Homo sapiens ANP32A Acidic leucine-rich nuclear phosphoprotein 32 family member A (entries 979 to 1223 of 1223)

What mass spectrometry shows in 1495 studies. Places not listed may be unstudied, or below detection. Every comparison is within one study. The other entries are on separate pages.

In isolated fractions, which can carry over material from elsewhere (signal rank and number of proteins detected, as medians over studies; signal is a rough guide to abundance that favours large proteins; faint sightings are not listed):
- 16HBE14o- cells, microvesicles (Homo sapiens with Mycobacteroides abscessus) — rank 1200 of 4500 (1 study)
- HEK293 cells, mitochondria — rank 1500 of 7000 (2 studies, 1100 to 2000)
- cancer-associated fibroblasts, culture medium — rank 1200 of 4100 (1 study)
- A549 cells, early endosomes (Homo sapiens with Influenza A virus) — rank 2100 of 7400 (1 study)

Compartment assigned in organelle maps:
- cytosol — U2OS cells, Flp-In 293 cells, HEK293 cells, SGBS adipocytes, THP-1 cells, HaCaT cells, CFBE41o- cells, A549 cells
- nucleus — NCI-H1568 cells, NCI-H2009 cells, SGBS preadipocytes, HCT116 cells

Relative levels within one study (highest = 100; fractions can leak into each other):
- haematopoietic and lymphoid cancer cell lines 100, bone cancer cell lines 69, large intestine cancer cell lines 59, pancreas cancer cell lines 51, down to thyroid cancer cells 25
- HCC1569 cells 100, MCF7 cells 87, LCC2 cells 83, HCC1954 cells 83, down to BT-549 cells 54
- MCF7 cells 100, BT-20 cells 88, CAL-51 cells 74, T47D cells 70, down to MDA-MB-157 cells 28
- MDA-MB-453 cells 100, HCC1599 cells 94, HCC1937 cells 87, SUM185PE cells 66, down to BT-549 cells 45
- Kupffer cells 100, liver sinusoidal endothelial cells 37, hepatic stellate cells 20, hepatocytes 17
- embryoid bodies 100, induced pluripotent stem cells 70, foreskin fibroblasts 55
- embryoid bodies 100, embryonic stem cells 74, foreskin fibroblasts 35
- embryoid bodies 100, embryonic stem cells 64, foreskin fibroblasts 41
- A375 cells 100, RPMI-7951 cells 97, G-361 cells 87, SK-MEL-1 cells 61, down to SK-MEL-3 cells 44
- COR-L24 cells 100, TT cells 67, SU.86.86 cells 51, KYSE-270 cells 22
- PL45 cells 100, MIA PaCa-2 cells 80, AsPC-1 cells 64, Hs 766T cells 49
- embryonic stem cells 100, foreskin fibroblasts 41, 2102Ep cells 39
- Jurkat cells 100, SK-N-AS cells 91, HEK293T cells 71, CAL-33 cells 45
- stromal vascular fraction 100, white adipose tissue 56, adipocytes 20
- U2OS cells 100, HEK293T cells 75, HCT116 cells 70, RPE1 cells 44
- Hep3B cells 100, HuH-1 cells 82, PLC/PRF/5 cells 76, Huh7 cells 75, down to HLF cells 47
- Jurkat cells 100, NCI-H2030 cells 92, MCF7 cells 87, K562 cells 86, down to BLM cells 46
- lung cancer cell lines culture medium 100, colorectal cancer cell lines culture medium 84, cancer-associated fibroblasts culture medium 51, pancreatic cancer cell lines culture medium 49
- SW1990 cells 100, AsPC-1 cells 65, Panc 10.05 cells 63, PANC-1 cells 49, down to HPAC cells 33
- Hep3B cells 100, PH5CH-LTm cells 94, PH5CM-LTb1 cells 86, HuH-1 cells 82, down to HLF cells 47
- GIN28 cells 100, GIN8 cells 79, astrocytes 66, GIN31 cells 47
- GIN28 cells membranes 100, GIN8 cells membranes 72, astrocytes membranes 62, GIN31 cells membranes 22
- PANC-1 cells 100, PANC-1 and stellate cell co-culture 84, pancreatic stellate cells 19
- PANC-1 cells 100, PANC-1 and stellate cell co-culture 86, pancreatic stellate cells 41
- NIH:OVCAR-3 cells 100, A2780 cells 99, IGROV1 cells 89, CaOV3 cells 66, down to JHOC-5 cells 36
- gastric tumor tissue immune cells 100, gastric tumor tissue 45, gastric tumor stroma 28
- fractions of neural stem cells: cytosol 100, whole 85, nucleus 30
- fractions of HEK293T cells: whole 100, microsomes 54, REEP5-positive ER membrane vesicles 36
- fractions of HEK293T cells: whole 100, SEC61b-positive ER membrane vesicles 52, microsomes 49
- fractions of MDA-MB-231 cells: large extracellular vesicles 100, small extracellular vesicles 15, blebbisomes 7, motile vesicles 4

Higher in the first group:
- SARS-CoV-2 infection vs mock [primary human brain astrocytes cultured from healthy cortical tissue]: 1.4x (n=3)
- HIV-1 and SARS-CoV-2 co-infection vs mock [primary human brain astrocytes cultured from healthy cortical tissue]: 1.6x (n=3)
- 24 h after induction vs uninduced, both DMSO vehicle [chromatin fraction of human BLaER1 cells]: 1.8x (n=3)
- COVID-19 patients vs healthy controls [high-abundance-protein-depleted serum from adult humans]: 1.4x (n=7)
- c9+FTLD-TDP vs healthy control [brain tissue from human donors]: 1.6x (n=10)
- prototypic OROV BeAn infection vs mock [brain organoids derived from human induced pluripotent stem cells]: 1.5x (n=3)
- novel reassortant OROV infection vs mock [brain organoids derived from human induced pluripotent stem cells]: 1.6x (n=3)
- SARS-CoV-2 infection (24 h) vs mock [human Calu-3 cells]: 2x (n=3)
- day 25 vs day 0 of differentiation [human cerebral organoids derived from stem cells]: 1.4x (n=4)
- day 43 vs day 0 of differentiation [human cerebral organoids derived from stem cells]: 1.8x (n=4)
- day 70 vs day 0 of differentiation [human cerebral organoids derived from stem cells]: 2x (n=4)
- day 120 vs day 0 of differentiation [human cerebral organoids derived from stem cells]: 1.8x (n=4)
- subarachnoid hemorrhage vs control [cerebrospinal fluid from human patients]: 2.1x (n=4)
- cortical organoids (IDMA medium) vs undifferentiated iPSCs [10-week cortical organoids differentiated from human induced pluripotent stem cells vs human induced pluripotent stem cells (UCLiOO017-A-1 line)]: 1.6x (n=3)
- conversion into adipocyte-like cells vs non-converted fibroblasts [normal human dermal fibroblasts cultured in vitro]: 1.5x (n=6)
- embryoid bodies vs iPSCs [embryoid bodies differentiated from human hi12 iPSCs vs human hi12 induced pluripotent stem cells]: 1.4x (n=3)
- embryoid body differentiation vs undifferentiated stem cells [embryoid bodies differentiated from human H9 embryonic stem cells vs human H9 embryonic stem cells]: 1.3x (n=3)
- embryoid body differentiation vs undifferentiated stem cells [embryoid bodies differentiated from human HS980 embryonic stem cells vs human HS980 embryonic stem cells]: 1.5x (n=3)
- HNF4A DNA-binding domain deletion vs wild type, at day 16 [immature hepatocytes (day 16 of differentiation) derived from human embryonic stem cells]: 2.2x (n=4)
- day 7 vs day 0 of differentiation [human imBMEP-A immortalized bone marrow erythroid progenitor cells]: 3x (n=8)
- day 1 vs day 0 of neuronal differentiation [H9 human embryonic stem cells differentiating into induced neurons by NGN2 induction]: 1.4x (n=2)
- day 2 vs day 0 of neuronal differentiation [H9 human embryonic stem cells differentiating into induced neurons by NGN2 induction]: 1.5x (n=2)
- day 4 vs day 0 of neuronal differentiation [H9 human embryonic stem cells differentiating into induced neurons by NGN2 induction]: 1.9x (n=2)
- day 6 vs day 0 of neuronal differentiation [H9 human embryonic stem cells differentiating into induced neurons by NGN2 induction]: 2x (n=2); this study has 3 more such comparisons
- iPSC 201B7 vs parental dermal fibroblasts [human induced pluripotent stem cells 201B7 vs human dermal fibroblasts HDF1388 in culture]: 2.9x (n=3)
- aneurysm tissue without thrombus vs control aorta [infrarenal abdominal aorta tissue from human adults]: 2x (n=5)
- JC polyomavirus infection (day 14) vs mock infection [small extracellular vesicles from the supernatant of human iPSC-derived astrocytes]: 1.9x (n=4)
- JC polyomavirus infection (day 21) vs mock infection [small extracellular vesicles from the supernatant of human iPSC-derived astrocytes]: 2.2x (n=4)
- JC polyomavirus infection (day 28) vs mock infection [small extracellular vesicles from the supernatant of human iPSC-derived astrocytes]: 3.6x (n=4)
- hepatocellular carcinoma tumor vs matched adjacent non-tumor tissue [liver tissue of hepatocellular carcinoma patients]: 1.7x (n=8)
- LNCaP prostate cancer cells vs benign RWPE-1 cells, both in MEM [human LNCaP prostate cancer cells vs human RWPE-1 benign prostate epithelial cells]: 1.6x (n=3)
- long-term estrogen-deprived (LTED) vs parental, both serum-starved and unstimulated [human MCF7 breast cancer cells]: 1.6x (n=3)
- 100 nM crenolanib vs DMSO control [extracellular vesicles secreted by human MOLM-14 acute myeloid leukemia cells]: 1.5x (n=3)
- 10 nM crenolanib plus 50 nM HPI-1 vs DMSO control [extracellular vesicles secreted by human MOLM-14 acute myeloid leukemia cells]: 1.4x (n=3)
- LPS (100 ng/ml, 4 h) vs unstimulated [CD14+ monocytes purified from human peripheral blood and cultured 4 h in RPMI with 5% FCS]: 1.6x (n=5)
- day 21 neural stem cells vs day 0 iPSCs [3D neural stem cell spheroids derived from human SBAD2 iPSCs by neural induction vs human SBAD2 induced pluripotent stem cells]: 2.3x (n=5)
- acinar cell carcinoma vs normal [formalin-fixed paraffin-embedded pancreas tissue from people]: 2.1x (n=9)
- pancreatoblastoma vs normal [formalin-fixed paraffin-embedded pancreas tissue from people]: 2.5x (n=9)
- 5 uM brequinar (7 days) vs DMSO [human PaTu-8902 pancreatic cancer cells]: 1.9x (n=3)
- cisplatin-induced drug-resistant cells vs parental [single human PC3 prostate cancer cells]: 1.5x (n=72)
- periodontitis vs periodontally healthy [whole saliva of adults aged 55-64 years]: 2.5x (n=15)
- 10 µM TBBPS vs DMSO (8 days) [in vitro differentiated human SGBS adipocytes]: 1.6x (n=4)
- synovial sarcoma vs undifferentiated pleomorphic sarcoma [formalin-fixed paraffin-embedded soft tissue sarcoma tumours from patients]: 2.2x (n=8)
- elexacaftor/tezacaftor/ivacaftor therapy (3 months) vs before therapy, in cystic fibrosis [sputum of adults and adolescents]: 1.6x (n=33)
- primary ciliary dyskinesia vs cystic fibrosis before therapy [sputum of adults and adolescents]: 1.9x (n=29)
- ELX/TEZ/IVA treatment vs baseline before treatment [sputum of people with cystic fibrosis]: 1.5x (n=23)
- 4 days vs 0 min of differentiation [human pluripotent stem cells differentiating into cerebral organoids]: 1.6x (n=4)
- 8 days vs 0 min of differentiation [human pluripotent stem cells differentiating into cerebral organoids]: 1.7x (n=4)
- TNF plus cycloheximide (24 h) vs before treatment [culture supernatant of human THP-1 cells]: 1.6x (n=4)
- osteoblastic vs osteolytic prostate cancer bone metastasis [decalcified lumbar vertebral cancellous bone from human cadavers]: 1.5x (n=14)
- TA shRNA knockdown vs no knockdown, both with doxycycline for 9 days [human WaGa Merkel cell carcinoma cells]: 1.7x (n=3)

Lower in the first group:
- 6 Gy irradiation (48 h) vs untreated, in PBRM1 knockout cells [human 1BR3-hTERT immortalized fibroblasts]: 1.3x (n=2)
- CR-1-31-B (10 nM, 36 h) vs DMSO [human A375 melanoma cells]: 1.5x (n=4)
- EBV infection (4 days) vs uninfected [primary B cells isolated from human peripheral blood and cultured]: 2.1x (n=3)
- EBV infection (7 days) vs uninfected [primary B cells isolated from human peripheral blood and cultured]: 1.9x (n=3)
- EBV infection (14 days) vs uninfected [primary B cells isolated from human peripheral blood and cultured]: 2.2x (n=3)
- EBV infection (28 days) vs uninfected [primary B cells isolated from human peripheral blood and cultured]: 2.1x (n=3)
- ARDS vs healthy control [sorted CD14++CD16- classical blood monocytes of adults]: 2.8x (n=4)
- 96 h after BCR stimulation vs before stimulation [primary chronic lymphocytic leukemia B cells from peripheral blood of patients, cultured ex vivo]: 1.5x (n=6)
- neurons vs neural progenitor cells [cortical neurons differentiated from human induced pluripotent stem cells vs neural progenitor cells differentiated from human induced pluripotent stem cells]: 1.9x (n=6)
- STM METTL3 inhibitor vs DMSO [cultured human cells]: 1.4x (n=4)
- 90 days of differentiation vs undifferentiated stem cells [human neocortex-derived neuroepithelial stem cell cultures]: 1.5x (n=3)
- 120 days of differentiation vs undifferentiated stem cells [human neocortex-derived neuroepithelial stem cell cultures]: 2.3x (n=2)
- V8 protease (24 h) vs vehicle control [culture medium of human HaCaT keratinocytes]: 2.1x (n=5)
- BRG1 knockout after 8 months vs early time point [human HCT116 colorectal cancer cells]: 1.5x (n=2)
- MG132 vs DMSO in complete medium [human HEK293T cells]: 1.8x (n=4)
- MG132 vs DMSO in cysteine-free medium [human HEK293T cells]: 2x (n=4)
- HCMV infection (48 h) vs mock, in wild-type cells [human HFF-1 foreskin fibroblasts]: 1.6x (n=4)
- narciclasine (24 h) vs DMSO [human HMC3 microglial cells]: 2.1x (n=3)
- Torin2 (24 h) vs DMSO [human HMC3 microglial cells]: 2.1x (n=3)
- ionizing radiation-induced senescence vs proliferating cells [human hTERT RPE-1 retinal pigment epithelial cells]: 1.7x (n=4)
- MERS-CoV infection (24 h) vs mock [human Huh7 hepatoma cells]: 1.5x (n=3)
- PHLDA1 silencing vs control shRNA [human IMR-32 neuroblastoma cells stably transduced with shRNA lentivirus]: 2x (n=5)
- replicative senescent vs proliferative [NP-40-insoluble fraction of human IMR90 lung fibroblasts]: 1.6x (n=4)
- Ngn2-induced neurons (18 days) vs hiPSCs [human hiPSC-derived Ngn2-induced neurons vs human hiPSCs]: 3.3x (n=2)
- FAM134A/B/C, TEX264 and CCPG1 quintuple knockout vs wild type [day-12 induced neurons derived from human H9 embryonic stem cells]: 1.3x (n=3)
- ATG12 knockout vs wild type [day-12 induced neurons derived from human H9 embryonic stem cells]: 1.8x (n=3)
- day 40 neurons vs undifferentiated iPSCs [human iPSC-derived NGN2-induced glial-free excitatory neurons (igNeurons) differentiated from iPSCs]: 2.3x (n=3)
- day 14 of neuronal differentiation vs undifferentiated iPSCs [human KOLF2.1J iPSCs differentiated into neurons in culture]: 1.7x (n=5)
- day 21 of neuronal differentiation vs undifferentiated iPSCs [human KOLF2.1J iPSCs differentiated into neurons in culture]: 2x (n=5)
- day 28 of neuronal differentiation vs undifferentiated iPSCs [human KOLF2.1J iPSCs differentiated into neurons in culture]: 2.4x (n=5)
- day 5 vs day 0 of doxycycline-induced NGN3 differentiation [human NGN3-inducible iPSC-derived neurons (NGN3m line) differentiated in culture]: 1.7x (n=3)
- day 5 vs day 3 of doxycycline-induced NGN3 differentiation [human NGN3-inducible iPSC-derived neurons (NGN3m line) differentiated in culture]: 2.6x (n=3)
- day 9 of differentiation vs day 0 iPSCs [human Ff-I01 iPSCs differentiated into hepatocyte-like cells in 2D culture]: 1.4x (n=3)
- day 11 of differentiation vs day 0 iPSCs [human Ff-I01 iPSCs differentiated into hepatocyte-like cells in 2D culture]: 1.9x (n=3)
- day 13 of differentiation vs day 0 iPSCs [human Ff-I01 iPSCs differentiated into hepatocyte-like cells in 2D culture]: 2.8x (n=3)
- day 17 of differentiation vs day 0 iPSCs [human Ff-I01 iPSCs differentiated into hepatocyte-like cells in 2D culture]: 8x (n=2)
- day 21 of differentiation vs day 0 iPSCs [human Ff-I01 iPSCs differentiated into hepatocyte-like cells in 2D culture]: 4.7x (n=3)
- chronic BRAF-inhibitor resistant vs parental, both DMSO-treated [human K029A melanoma cells]: 1.4x (n=3)
- TGF-β1 (48 h) vs untreated [culture medium of human kidney PDGFRβ+ mesenchymal cells]: 1.4x (n=3)
- TGF-β1 (72 h) vs untreated [culture medium of human kidney PDGFRβ+ mesenchymal cells]: 1.6x (n=3)
- fibrotic honeycomb airways vs non-fibrotic control airways [airway cells laser-microdissected from human lung tissue sections]: 2x (n=6)
- M1 macrophages vs monocytes [monocyte-derived myeloid cells from healthy human blood donors vs monocytes from healthy human blood donors]: 2.1x (n=3)
- M2 macrophages vs monocytes [monocyte-derived myeloid cells from healthy human blood donors vs monocytes from healthy human blood donors]: 2x (n=3)
- TGF-β1 (10 days) vs untreated [human MCF10A cells]: 1.4x (n=2)
- co-culture with neural progenitor cells vs spheroids alone [human MCF-7 breast cancer cells FACS-sorted from 3D spheroids]: 1.5x (n=4)
- palbociclib (7 days) vs DMSO, in serum-containing medium [human MDA-MB-231 breast cancer cells]: 1.5x (n=2)
- wild-type COX4I1 cDNA vs empty vector [mitochondria isolated from COX4I1-knockout human MOLM-13 leukemia cells]: 1.4x (n=3)
- day 10 vs day 1 of differentiation, without IGF1 [primary human myotubes differentiated in culture from skeletal muscle myoblasts in serum-free medium]: 1.6x (n=4)
- day 59 duct-like organoids vs day 13 pancreatic progenitors [pancreatic cells differentiated in vitro from human embryonic stem cell line HUES8]: 1.6x (n=3)
- PC3 prostate cancer cells vs benign RWPE-1 cells, both in MEM [human PC3 prostate cancer cells vs human RWPE-1 benign prostate epithelial cells]: 2.3x (n=3)
- day 18 vs day 0 of neuronal induction, 2D culture [human ReNcell neural stem cells differentiated into neurons]: 1.3x (n=2)
- day 8 vs day 0 of neuronal induction, 3D culture [human ReNcell neural stem cells differentiated into neurons]: 1.6x (n=2)
- day 18 vs day 0 of neuronal induction, 3D culture [human ReNcell neural stem cells differentiated into neurons]: 2.4x (n=2)
- palbociclib alone (enlarged) vs palbociclib plus Torin1 for 6 days [human RPE1 cells arrested in G1 with palbociclib]: 1.5x (n=3)
- enlarged cells vs contact-inhibited cells, both in palbociclib for 6 days [human RPE1 cells arrested in G1 with palbociclib]: 1.4x (n=3)
- 1 month after non-surgical periodontal treatment vs before treatment [saliva of adults with stage III grade C periodontitis]: 3x (n=10)
- 6 months after non-surgical periodontal treatment vs before treatment [saliva of adults with stage III grade C periodontitis]: 3x (n=10)
- retinoic acid in 10% FBS for 6 days vs undifferentiated [human SH-SY5Y neuroblastoma cells]: 1.8x (n=3)
- 500 nM decitabine vs untreated [human SKOV3-IP1 ovarian cancer cells]: 1.5x (n=3)
- oxaliplatin vs untreated, both with OGT knockdown [human SW620 colorectal cancer cells]: 1.8x (n=3)
- squamous cell carcinoma vs basal cell carcinoma [tumour interstitial fluid from human skin tumour biopsies]: 1.7x (n=7)
- temozolomide for 6 days vs untreated [human U251 glioblastoma cells under continuous temozolomide treatment]: 1.7x (n=5)

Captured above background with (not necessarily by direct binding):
- nanoparticle set B enrichment vs no nanoparticles [human cerebrospinal fluid peptides in the flow-through of mixed-mode anion exchange glycopeptide enrichment]: 4x (n=2)
- 1 µM EdU vs no EdU [EdU-labelled chromatin pull-downs from human cultured cells]: quantified only in 1 µM EdU (n=3)
- 50 µM EdU vs no EdU [EdU-labelled chromatin pull-downs from human cultured cells]: quantified only in 50 µM EdU (n=3)
- XIST RNA FISH+ labeling vs control [streptavidin pull-downs of biotinylated proteins from fixed human cultured cells]: 2.3x (n=3)
- NDUFA9 pull-down vs mitochondrial-targeted control, empty vector, DMSO [streptavidin pull-downs of mitochondrial fractions from human cultured cells expressing TurboID (BF) fusions]: 2.3x (n=3)
- RBM42-APEX2 pull-down vs parental control without APEX2, untreated [streptavidin pull-downs of biotinylated nuclear proteins from human HCT116 cells]: quantified only in RBM42-APEX2 untreated (n=3)
- RBM42-APEX2 pull-down vs parental control without APEX2, both etoposide-treated [streptavidin pull-downs of biotinylated nuclear proteins from human HCT116 cells]: quantified only in RBM42-APEX2 etoposide (n=3)
- EdU-biotin nascent DNA pull-down vs no biotin-azide control [nascent DNA iPOND pull-downs from human HCT116 cells]: quantified only in untreated (n=3)
- PP1alpha pull-down vs GFP alone [Strep-Tactin pull-downs from human HEK293 Flp-In T-REx cells stably expressing Strep-HA tagged bait proteins]: 7.8x (n=3)
- EYA4-APEX vs cytosolic APEX [APEX proximity-labelling streptavidin pull-downs from human HEK293 cells expressing mu-opioid receptor]: 7.4x (n=3)
- INTS10 pull-down vs GFP control [tandem affinity purifications from human HEK Flp-In cells]: 110x (n=4)
- INTS13 C-terminal deletion pull-down vs GFP control, normal growth [tandem affinity purifications from human HEK Flp-In cells]: quantified only in INTS13 normal (n=4)
- alkyne probe ABP865 pull-down vs DMSO [streptavidin pull-downs of probe-labelled HEK293 cell lysate]: 2.5x (n=3)
- TTC33-EGFP pull-down vs non-tagged control [anti-GFP pull-downs from human HEK293-derived cells]: 5.5x (n=3)
- hydroxylamine-treated (S-palmitoylated protein enrichment) vs no hydroxylamine control [acyl-biotin exchange streptavidin pull-downs from human HEK293 cells]: 8.1x (n=4)
- H1.2 pull-down vs empty beads [Strep-Tactin pull-downs from human HEK293T cell lysate]: 1300x (n=3)
- ubiquitin pull-down vs empty beads [Strep-Tactin pull-downs from human HEK293T cell lysate]: 3.9x (n=3)
- H1.2 pull-down vs beads only [Strep-tag pull-downs from human HEK293T cell lysate with recombinant H1.2 bait vs Strep-tag pull-downs from human HEK293T cell lysate with no bait protein]: 240x (n=3)
- FLAG-Nup50 (aa 1-120) pull-down vs empty vector [anti-FLAG pull-downs from human HEK293T cells]: quantified only in FLAG-Nup50 1-120 (n=3)
- induced MC089-FLAG pull-down vs empty vector pull-down [anti-FLAG pull-downs from human HEK293T cells]: quantified only in MC089 induced (n=4)
- GFP-PP1-NIPP1 pull-down vs GFP alone [anti-GFP pull-downs from human HEK293T cells]: 16x (n=3)
- Flag-p62 pull-down vs empty vector pull-down [anti-Flag pull-downs from human HEK293T cells]: quantified only in Flag-p62 (n=3)
- APEX2-lamin A fusion vs free APEX2 [streptavidin pull-downs of biotinylated proteins from live human HEK293T cells expressing APEX2 constructs]: 5.4x (n=4)
- VPS72 antibody IP vs GFP antibody IP [native mononucleosome chromatin immunoprecipitates from human HEK293T cells]: 7.9x (n=2)
- FLAG-GAPDH pull-down vs FLAG-GFP alone, both with conjugation-defective ISG15-AA [anti-FLAG pull-downs from human HEK293T cells co-expressing the ISG15 conjugation enzymes E1, E2 and E3]: 4.9x (n=3)
- AS25 monobody pull-down vs HA4 Y87A control monobody pull-down [streptavidin pull-downs with biotinylated monobodies from human K562 cell lysate]: quantified only in AS25 (n=3)
- His6-Max pull-down vs His6-GFP control pull-down [His6-tagged bait pull-downs on m-IMAC columns from human MCF-7 cell lysate]: 31x (n=3, technical repeats)
- TLR7 probe vs IgG control [streptavidin pull-downs of cell-surface proximity-labelled human MEL562 melanoma cells]: 9.6x (n=3)
- FLAG-MRG15 wild type pull-down vs empty vector, 1 h after UV [anti-FLAG pull-downs from human U2OS cells overexpressing N-terminally FLAG-tagged constructs]: quantified only in WT UV (n=2)

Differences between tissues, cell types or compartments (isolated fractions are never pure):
- late vs early endosomes, infected without amphotericin B [Homo sapiens A549 cells]: 1.8x lower (n=3)
- primary adipocytes vs stromal vascular fraction [Homo sapiens]: 4.9x lower (n=7)
- anion exchange late peak vs early peak [guanidine-HCl extracts of thoracic aortic aneurysm tissue from patients]: 3.3x lower (n=3)
- heparin cation exchange peak vs protein extract [guanidine-HCl extracts of thoracic aortic aneurysm tissue from patients]: quantified only in Protein extract (n=4)
- density fraction 4 (endo-lysosomal-enriched EVs) vs fraction 1 (plasma membrane-enriched EVs) [extracellular vesicles isolated by density gradient from postmortem brain tissue of individuals with Alzheimer's disease]: 3x lower (n=8)
- density fraction 8 vs fraction 1 [extracellular vesicles isolated by density gradient from postmortem brain tissue of individuals with Alzheimer's disease]: 27x lower (n=5)
- immune-enriched vs tumor-enriched cellular neighborhood [archival FFPE triple-negative breast cancer tissue, laser-microdissected cellular neighborhoods]: 1.6x higher (n=4)
- CAF secretome vs colorectal cancer cell secretome [Homo sapiens culture medium]: 1.5x lower (n=9)
- cancer-associated fibroblasts vs cancer cell lines [Homo sapiens]: 1.9x lower (n=3)
- nucleus vs cytosol, resting cells [Homo sapiens CD4+ T cells]: 4.1x lower (n=3)
- membrane/organelle fraction vs cytosol, resting cells [Homo sapiens CD4+ T cells]: 2x lower (n=3)
- CD8+ T cells vs B cells [Homo sapiens]: 1.8x lower (n=4)
- nucleus vs cytoplasm in mock-infected cells [Homo sapiens cultured cells]: 5.2x lower (n=4)
- supermeres vs extracellular vesicle pellet, 2D culture [conditioned medium of human DiFi colorectal cancer cells]: quantified only in Supermere 2D (n=3)
- embryonic stem cells vs foreskin fibroblasts [Homo sapiens]: 2.3x higher (n=3)
- fibroblasts vs embryonic stem cells [Homo sapiens]: 1.8x lower (n=3)
- fibroblastic foci vs IPF alveoli [laser-capture microdissected formalin-fixed lung tissue from humans]: 2x higher (n=12)
- foreskin fibroblasts vs H9 embryonic stem cells [Homo sapiens]: 2.1x lower (n=3)
- foreskin fibroblasts vs HS980 embryonic stem cells [Homo sapiens]: 1.6x lower (n=3)
- tumor cell regions vs cancer-associated fibroblast regions [Homo sapiens]: 1.6x higher (n=3)
- nuclear fraction vs cytoplasmic fraction [Homo sapiens HEK293F cells]: 5.8x lower (n=4)
- microsomes vs cell lysate [human HEK293T cells expressing cleavable epitope-tagged REEP5]: 2x lower (n=3)
- microsomes vs cell lysate [human HEK293T cells expressing cleavable epitope-tagged SEC61b]: 1.9x lower (n=3)
- HT-29 cells vs iPSCs [Homo sapiens]: 1.7x higher (n=3)
- HUVECs vs iPSCs [Homo sapiens]: 1.7x lower (n=3)
- neurites vs somata, wild-type ZNF804A [Homo sapiens iPSC-derived cortical neurons]: 1.8x lower (n=5)
- KURAMOCHI vs NIHOVCAR3 cells [Homo sapiens]: 2.2x lower (n=6)
- CD44-negative GLAST-negative oligodendrocyte-like cells vs CD44-positive GLAST-positive astrocyte-like cells [sorted cells of the IDH1-mutant astrocytoma-derived line LGG275 after growth factor withdrawal]: 1.6x higher (n=3)
- liver sinusoidal endothelial cells vs hepatocytes [Homo sapiens]: 2.1x higher (n=3)
- low-density vs normal-density neutrophils, both after surgery [Homo sapiens]: 2.4x higher (n=4)
- MoVes vs small EVs [extracellular vesicles from human MDA-MB-231 breast cancer cells]: 3.4x lower (n=3)
- nucleus vs whole cell input [human neural stem cells]: 2.8x lower (n=4)
- nucleus vs cytosol [human neural stem cells]: 3.3x lower (n=4)
- hSYN1::dTomato+ neurons vs SOX2::EGFP+ progenitors at day 60 [Homo sapiens]: 1.4x higher (n=3)
- hSYN1::dTomato+ neurons vs SOX2::EGFP+ progenitors at day 90 [Homo sapiens]: 1.6x higher (n=3)
- hSYN1::dTomato+ neurons vs SOX2::EGFP+ progenitors at day 120 [Homo sapiens]: 1.5x higher (n=3)
- SCC-25 cells vs HSC-6 cells [Homo sapiens]: 2.6x higher (n=3)
- skull vs vertebra [Homo sapiens]: 1.6x lower (n=15)
- spinal cord vs cerebral cortex [formalin-fixed paraffin-embedded mid-gestation human fetal brain tissue (14-16 gestational weeks)]: 2.3x lower (n=6)
- small membrane-bound remnants vs cell lysate [human SW480 colorectal cancer cells]: quantified only in SW480 lysate (n=3)
- whole adipose tissue vs stromal vascular fraction [Homo sapiens]: 1.7x lower (n=7)

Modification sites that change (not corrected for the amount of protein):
- K86 acetylation (P39687): HDAC3 knockout with catalytically inactive HDAC3 vs wild type [human HAP1 cells]: 1.4x lower (n=3)
- S17 phosphorylation (P39687): 30 min anti-IgM stimulation vs unstimulated, both with DMSO solvent [human BL-2 Burkitt lymphoma cells]: 3.1x higher (n=2)
- S17 phosphorylation (P39687): DYRK1A(WT)-SFB overexpression vs parental [human RPE-1 retinal pigment epithelial cells]: 1.7x lower (n=4)
- S17 phosphorylation (P39687): BDNF for 45 min vs unstimulated [human SH-SY5Y neuroblastoma cells stably expressing TrkB]: 2.6x higher (n=3)
- S17 phosphorylation (P39687): 4 days vs 0 min of differentiation [human pluripotent stem cells differentiating into cerebral organoids]: 1.6x higher (n=4)
- S17 phosphorylation (P39687): 8 days vs 0 min of differentiation [human pluripotent stem cells differentiating into cerebral organoids]: 1.9x higher (n=4)
- S27 phosphorylation (P39687): MRTX1257 (72 h) vs DMSO [human NCI-H358 lung cancer cells]: 1.7x lower (n=4)
- S27 phosphorylation (P39687): 10% serum (10 min) vs untreated [human HaCaT cells]: 3.6x higher (n=4)
- S27 phosphorylation (P39687): 10% serum (10 min) vs untreated [human MIA PaCa-2 cells]: 2x higher (n=4)
- S27 phosphorylation (P39687): cisplatin for 24 h vs untreated, V5 control cells [human OVCAR5 ovarian cancer cells]: 1.9x higher (n=4)
- S27 phosphorylation (P39687): cisplatin for 24 h vs untreated, V5-CT45 cells [human OVCAR5 ovarian cancer cells]: 1.9x higher (n=4)
- S27 phosphorylation (P39687): 4 days vs 0 min of differentiation [human pluripotent stem cells differentiating into cerebral organoids]: 2.2x higher (n=4)
- S27 phosphorylation (P39687): 8 days vs 0 min of differentiation [human pluripotent stem cells differentiating into cerebral organoids]: 2.2x higher (n=4)
- S27 phosphorylation (P39687): LB-100 (4 µM, 12 h) vs untreated [human SW-480 colorectal adenocarcinoma cells]: 2.2x higher (n=4)
- S29 phosphorylation (P39687): SARS-CoV-2 infection (24 h) vs mock [human A549-ACE2 cells]: 4x lower (n=3)
- S29 phosphorylation (P39687): cisplatin for 24 h vs untreated, V5 control cells [human OVCAR5 ovarian cancer cells]: 1.9x higher (n=4)
- S29 phosphorylation (P39687): cisplatin for 24 h vs untreated, V5-CT45 cells [human OVCAR5 ovarian cancer cells]: 2x higher (n=4)
- S77 phosphorylation (P39687): 8 days vs 0 min of differentiation [human pluripotent stem cells differentiating into cerebral organoids]: 1.6x higher (n=4)
- T15 phosphorylation (P39687): HBSS starvation (1 h) vs fed DMEM [human A549 cells]: 1.8x higher (n=6)
- T15 phosphorylation (P39687): vincristine vs untreated [human BE(2)-C MYCN-amplified neuroblastoma cells]: 2.6x higher (n=3)
- T15 phosphorylation (P39687): 30 min anti-IgM stimulation vs unstimulated, both with DMSO solvent [human BL-2 Burkitt lymphoma cells]: 1.9x higher (n=2)
- T15 phosphorylation (P39687): 500 nM HSND80 (24 h) vs DMSO [human MDA-MB-231 breast cancer cells]: 2.6x higher (n=4)
- T15 phosphorylation (P39687): 4 days vs 0 min of differentiation [human pluripotent stem cells differentiating into cerebral organoids]: 1.9x higher (n=4)
- T15 phosphorylation (P39687): 8 days vs 0 min of differentiation [human pluripotent stem cells differentiating into cerebral organoids]: 2.8x higher (n=4)
- T15 phosphorylation (P39687): 10 µM L41 (72 h) vs untreated [human U251 glioblastoma cells]: 1.9x lower (n=4)
- T15 phosphorylation (P39687): 10 µM ALGERNON (72 h) vs untreated [human U251 glioblastoma cells]: 1.7x lower (n=4)